# Homo sapiens TRIM32 (E3 ubiquitin-protein ligase TRIM32) [Q13049] (entries 1 to 212 of 425)

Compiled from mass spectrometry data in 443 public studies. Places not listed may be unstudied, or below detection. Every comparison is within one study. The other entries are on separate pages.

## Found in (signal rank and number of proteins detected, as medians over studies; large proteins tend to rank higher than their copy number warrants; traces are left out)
- intrahepatic cholangiocarcinoma cell lines [#550 of 2700 (1 study)]
- MRC-5 cells (Homo sapiens with Simian adenovirus Y25 with Severe acute respiratory syndrome coronavirus 2) [#970 of 5900 (1 study)]
- MRC-5 cells [#1100 of 5900 (1 study)]
- fibroblasts (Homo sapiens with Murine respirovirus) [#1500 of 7300 (1 study)]
- 1BR3-hTERT cells [#1500 of 7400 (1 study)]
- OCI-AML3 cells [#1300 of 4100 (1 study)]
- hTERT RPE-1 cells [#1700 of 7100 (3 studies, 1500 to 2700)]
- GP2d cells [#1700 of 6700 (1 study)]
- QH cells [#1300 of 3500 (1 study)]
- 1321N1 cells [#2300 of 11000 (1 study)]
- SK-MEL-28 cells [#2300 of 11000 (1 study)]
- prefrontal cortex [#2100 of 8500 (1 study)]
- SNU-C5 cells (Homo sapiens with Escherichia coli) [#2300 of 9100 (1 study)]
- skin fibroblasts [#1900 of 5700 (3 studies, 1900 to 4000)]
- D283 Med cells [#2500 of 9600 (1 study)]
- CD8+ CAR-T cells [#2000 of 6400 (1 study)]
- adipose-derived stem cells [#1400 of 3100 (1 study)]
- SNU-C5 cells [#2300 of 8000 (1 study)]
- K029A cells [#2100 of 6600 (1 study)]
- Panc 10.05 cells [#2000 of 5500 (1 study)]
- HFFF-TERT fibroblasts (Homo sapiens with Human betaherpesvirus 5) [#2300 of 7000 (2 studies, 1600 to 3000)]
- SCaBER cells [#2000 of 5400 (1 study)]
- cultured breast cell line [#2300 of 6900 (1 study)]
- glioblastoma cells [#2600 of 8700 (2 studies, 2000 to 3100)]
- skeletal muscle [#2000 of 5100 (1 study)]
- TIG-3 cells [#2300 of 6700 (1 study)]
- fibroblasts (Homo sapiens with Human betaherpesvirus 5) [#2400 of 6900 (1 study)]
- PSN1 cells [#2700 of 8900 (1 study)]
- HT-1080 cells [#2100 of 5000 (5 studies, 2000 to 2700)]
- soleus muscle [#2100 of 4700 (2 studies, 1300 to 2800)]
- HFFF-TERT fibroblasts [#2500 of 6900 (2 studies, 2300 to 2700)]
- HUVEC-CS cells [#2300 of 5900 (1 study)]
- prostate cancer cells [#2300 of 5800 (2 studies, 1100 to 3500)]
- HFFF-TERT fibroblasts (Homo sapiens with Vaccinia virus) [#2600 of 6900 (2 studies, 2500 to 2600)]
- astrocytes (Homo sapiens with Severe acute respiratory syndrome coronavirus 2) [#2300 of 5600 (1 study)]
- iPSC-derived retinal pigment epithelium [#2700 of 7600 (1 study)]
- coronary artery smooth muscle cells [#2000 of 4000 (1 study)]
- fibroblasts [#2600 of 7000 (4 studies, 1400 to 4200)]
- MD55A3 cells [#2700 of 7700 (1 study)]
- HPAC cells [#2400 of 6100 (1 study)]
- urothelial cells [#2700 of 7500 (1 study)]
- fibroblasts (Homo sapiens with human cytomegalovirus) [#2500 of 6600 (1 study)]
- astrocytes [#2300 of 5600 (1 study)]
- bone marrow stromal stem cells [#1900 of 3700 (1 study)]
- A549 cells (Homo sapiens with Simian adenovirus Y25 with Severe acute respiratory syndrome coronavirus 2) [#2500 of 6400 (1 study)]
- mesenchymal stem cells [#2700 of 6900 (2 studies, 2200 to 3200)]
- U2OS cells [#2600 of 6700 (11 studies, middle half 2100 to 3800)]
- ovarian clear cell carcinoma cells [#2500 of 6100 (1 study)]
- skin organoid epidermis [#2700 of 7100 (1 study)]
- DKFZ-BT66 cells [#2500 of 5700 (1 study)]
- foreskin fibroblasts [#2800 of 7200 (1 study)]
- IMR-90 cells [#2800 of 7500 (1 study)]
- LM2 cells [#2800 of 7400 (1 study)]
- HaCaT cells [#3000 of 8400 (3 studies, 2800 to 4000)]
- COR-L24 cells [#3100 of 8500 (1 study)]
- urothelial cells (Homo sapiens with BK polyomavirus) [#2900 of 7500 (1 study)]
- UPMM2 cells [#1800 of 3000 (1 study)]
- BT-549 cells [#2800 of 7200 (2 studies, 2000 to 3700)]
- PNT1A cells [#2500 of 5300 (1 study)]
- EA.hy926 cells [#3000 of 7900 (2 studies, 2700 to 3300)]
- SK-MEL-147 cells [#3000 of 8000 (1 study)]
- lentoid bodies [#3200 of 8700 (1 study)]
- hippocampus [#2400 of 5000 (2 studies, 2200 to 2700)]
- bone marrow mesenchymal progenitor cells [#2000 of 3500 (1 study)]
- LS1034 cells [#3000 of 7900 (1 study)]
- astrocytes (Homo sapiens with Human immunodeficiency virus 1 with Severe acute respiratory syndrome coronavirus 2) [#2600 of 5600 (1 study)]
- HFFF-TERT fibroblasts (Homo sapiens with human cytomegalovirus) [#2600 of 5800 (1 study)]
- RKO cells [#2800 of 6500 (6 studies, 1900 to 3300)]
- cerebellum [#2000 of 3300 (2 studies, 1900 to 2200)]
- JJN-3 cells [#3200 of 8400 (1 study)]
- Hs 578T cells [#2600 of 5600 (2 studies, 2500 to 2800)]
- PC-3 and PC-3M cells [#1800 of 2600 (1 study)]
- MIA PaCa-2 cells [#2800 of 6100 (5 studies, 1700 to 4100)]
- low-grade serous ovarian cancer cells [#2100 of 3400 (1 study)]
- gingival fibroblasts (Homo sapiens with Human alphaherpesvirus 1) [#2600 of 5200 (1 study)]
- proximal tubular epithelial cells [#2900 of 6400 (1 study)]
- MEL202 R625G-DEG cells [#3200 of 7900 (1 study)]
- KM12C cells [#3000 of 6800 (1 study)]
- aortic smooth muscle cells [#2600 of 5300 (1 study)]
- SCC13 cells [#2400 of 4400 (1 study)]
- mesangial cells [#3000 of 6800 (1 study)]
- OVCAR-8 cells [#2900 of 6300 (2 studies, 2500 to 3300)]
- OECM-1 cells [#3000 of 6700 (1 study)]
- entorhinal cortex [#2500 of 4800 (1 study)]
- ARPE-19 cells [#3300 of 8300 (1 study)]
- DKFZ-BT40 cells [#2700 of 5600 (1 study)]
- renal proximal tubular epithelial cells (Homo sapiens with BK polyomavirus) [#3200 of 7500 (1 study)]
- perirhinal cortex [#2600 of 4900 (1 study)]
- HaCaT cells (Homo sapiens with Human alphaherpesvirus 1) [#2800 of 5800 (1 study)]
- temporal cortex [#2600 of 4800 (2 studies, 2300 to 2900)]
- renal proximal tubular epithelial cells [#3200 of 7500 (1 study)]
- kidney tubular epithelial cells [#3600 of 9200 (1 study)]
- RPE1 cells [#2700 of 5100 (2 studies, 2300 to 3000)]
- KM12SM cells [#3100 of 6700 (1 study)]
- A549-hACE2 cells (Homo sapiens with Severe acute respiratory syndrome coronavirus 2) [#3100 of 6700 (1 study)]
- WM239A cells [#3200 of 7200 (1 study)]
- placenta barrier model [#3100 of 7000 (1 study)]
- neutrophils [#2700 of 5000 (1 study)]
- MDA-MB-231-LM2 cells [#2800 of 5600 (1 study)]
- HMC3 cells [#3400 of 8100 (2 studies, 3000 to 3800)]
- cerebral organoids [#3100 of 6600 (2 studies, 2600 to 3500)]
- iPSC-derived astrocytes [#3100 of 6900 (2 studies, 2800 to 3500)]
- iPSC-derived neuronal cells [#3300 of 7600 (1 study)]
- induced neurons [#3400 of 7800 (2 studies, 3100 to 3600)]
- BJ-5ta cells [#3000 of 6400 (1 study)]
- A549-hACE2 cells [#3100 of 6700 (1 study)]
- MFM223 and MDA-MB-231 cells [#3200 of 6900 (1 study)]
- luminal progenitor cells [#2900 of 5800 (1 study)]
- subcutaneous adipose tissue [#2400 of 3900 (1 study)]
- JeKo-1 cells [#2900 of 5500 (1 study)]
- valve interstitial cells [#3400 of 7600 (1 study)]
- dental pulp stem cells [#2600 of 4400 (1 study)]
- cancer-associated fibroblasts [#3200 of 6700 (2 studies, 3100 to 3300)]
- GAMG cells [#3300 of 7000 (2 studies, 2900 to 3600)]
- pleura [#2900 of 5500 (1 study)]
- cervical squamous cell carcinoma cells [#3100 of 6300 (1 study)]
- Flp-In T-REx 293 cells [#3600 of 8300 (1 study)]
- A549 cells (Homo sapiens with Severe acute respiratory syndrome coronavirus 2) [#2600 of 4500 (1 study)]
- monocyte-derived macrophages [#3000 of 5700 (1 study)]
- heart left ventricle [#3200 of 6800 (2 studies, 3100 to 3400)]
- MNT-1 cells [#3000 of 5800 (2 studies, 1900 to 4100)]
- BT-474 cells [#3500 of 8000 (2 studies, 2900 to 4200)]
- limbal epithelial stem cells [#2500 of 4100 (1 study)]
- white matter [#3300 of 6900 (1 study)]
- bone marrow mesenchymal stromal cells [#3000 of 5800 (1 study)]
- MDA-MB-231 cells [#3200 of 6400 (15 studies, middle half 2800 to 3800)]
- NCI-H929 cells [#3700 of 8500 (1 study)]
- MelJuSo cells [#3300 of 6700 (1 study)]
- MCF-7 cells [#3500 of 7500 (12 studies, middle half 2900 to 4800)]
- SUM159PT cells [#3200 of 6400 (2 studies, 3100 to 3300)]
- colorectal cancer organoids [#3200 of 6200 (1 study)]
- N/TERT keratinocytes [#2800 of 4700 (1 study)]
- HCT116 cells [#3300 of 6700 (18 studies, middle half 2600 to 3500)]
- CA1 region of hippocampus [#2900 of 5300 (1 study)]
- A1847 cells [#2700 of 4400 (1 study)]
- temporal lobe [#2500 of 3800 (1 study)]
- U-87 MG cells [#3600 of 7900 (2 studies, 3500 to 3700)]
- OKF6/TERT1 cells [#2600 of 4100 (1 study)]
- giant cell tumor of bone cells [#3400 of 7000 (1 study)]
- iPSC-derived microglia [#3400 of 6700 (2 studies, 3000 to 3700)]
- dermal fibroblasts [#3100 of 5800 (6 studies, 900 to 4100)]
- SiHa cells (Homo sapiens with Human papillomavirus type 16) [#2600 of 3900 (1 study)]
- lung [#4100 of 9800 (2 studies, 4000 to 4200)]
- HFFF2 cells [#3400 of 6700 (1 study)]
- NALM-6 cells [#3800 of 8100 (1 study)]
- SW1463 cells [#3900 of 8600 (1 study)]
- RCC4 cells [#3400 of 6300 (1 study)]
- craniopharyngioma [#3100 of 5300 (1 study)]
- SEM cells [#3800 of 8100 (1 study)]
- cerebral cortex [#3200 of 5600 (3 studies, 2100 to 3700)]
- synovial fibroblasts [#3300 of 6000 (1 study)]
- QBI-293 cells [#3600 of 7000 (1 study)]
- hCMEC/D3 cells [#3200 of 5500 (2 studies, 1900 to 4400)]
- DAOY cells [#3600 of 7000 (1 study)]
- osteoblasts [#3600 of 7100 (1 study)]
- SK-MEL-2 cells [#3500 of 6600 (1 study)]
- pancreatic cancer cells [#3600 of 7000 (2 studies)]
- HFF-1 cells [#3100 of 5400 (3 studies, 2000 to 3600)]
- RD cells [#3800 of 7700 (2 studies, 3500 to 4100)]
- Mast97 cells [#4000 of 8700 (1 study)]
- MCF10A cells [#3700 of 7300 (4 studies, 3300 to 4100)]
- MCF7 and T47D cells [#3700 of 7400 (1 study)]
- DLD-1 cells [#4100 of 8900 (3 studies, 3200 to 5300)]
- dermal microvascular endothelial cells [#3600 of 6700 (2 studies, 3400 to 3700)]
- A549 cells [#3700 of 7100 (16 studies, middle half 2800 to 4200)]
- melanoma [#3800 of 7400 (2 studies, 2500 to 5000)]
- LP-1 cells [#3900 of 8100 (1 study)]
- THP-1 macrophages [#3700 of 7100 (1 study)]
- SU.86.86 cells [#3900 of 7900 (1 study)]
- induced pluripotent stem cells [#3900 of 8000 (7 studies, 3300 to 5000)]
- midbrain organoids [#3500 of 6300 (1 study)]
- iPSC-derived midbrain progenitor cells [#3600 of 6700 (1 study)]
- keratinocytes [#2800 of 4000 (1 study)]
- right atrium [#3200 of 5200 (2 studies, 2900 to 3500)]
- LS180 cells [#4600 of 11000 (1 study)]
- bone marrow mesenchymal stem cells [#3700 of 7100 (1 study)]
- SH-SY5Y cells [#4200 of 9000 (6 studies, 3500 to 4800)]
- iPSC-derived neurons [#4000 of 8100 (3 studies, 2000 to 4300)]
- THP-1 macrophages (Homo sapiens with Vaccinia virus) [#3800 of 7200 (1 study)]
- LNCaP AI cells [#3700 of 6700 (1 study)]
- A375 cells [#3500 of 6200 (7 studies, 2200 to 4100)]
- T24 cells [#3900 of 7700 (2 studies, 2800 to 5000)]
- A-498 cells [#3800 of 7400 (1 study)]
- U251 cells [#3700 of 6600 (2 studies, 3000 to 4300)]
- HEK293 cells [#3900 of 7500 (20 studies, middle half 3400 to 4600)]
- N/TERT-1 keratinocytes [#3800 of 6900 (1 study)]
- hepatic stellate cells [#3600 of 6400 (1 study)]
- head and neck squamous cell carcinoma tumor [#4400 of 9200 (1 study)]
- Caco-2 cells (Homo sapiens with Severe acute respiratory syndrome coronavirus 2) [#3200 of 4900 (1 study)]
- HAP1 cells [#3900 of 7200 (7 studies, 3700 to 5000)]
- cortical organoids [#3600 of 6100 (1 study)]
- BLM cells [#4100 of 7700 (1 study)]
- K562 cells [#3900 of 7000 (6 studies, 2200 to 4500)]
- RC-K8 cells [#4100 of 7800 (1 study)]
- BT-20 cells [#4200 of 8100 (1 study)]
- SW480 cells [#4100 of 7900 (5 studies, 3500 to 4700)]
- MAST109 cells [#4400 of 8700 (1 study)]
- SaOS-2 cells [#3900 of 7000 (1 study)]
- KYSE-270 cells [#4300 of 8300 (1 study)]
- HEK293T cells [#4100 of 7400 (10 studies, middle half 3700 to 4900)]
- PC-3 cells [#4100 of 7600 (3 studies, 4000 to 4200)]
- myotubes [#3300 of 4800 (1 study)]
- osteosarcoma cells [#4000 of 7100 (1 study)]
- colon organoids [#3500 of 5400 (2 studies, 2100 to 4800)]
- glioma stem cells [#4400 of 8500 (2 studies, 3500 to 5300)]
- Huh7 cells (Homo sapiens with SARS coronavirus) [#3800 of 6500 (1 study)]
- NCI-H1975 cells [#4200 of 7900 (1 study)]
- embryoid bodies [#4100 of 7200 (1 study)]
- Flp-In 293 cells [#4200 of 7700 (1 study)]
- IGROV1 cells [#3500 of 5200 (1 study)]
- OV81.2 cells [#4100 of 7200 (1 study)]
- iPSC-derived macrophages [#4600 of 9100 (1 study)]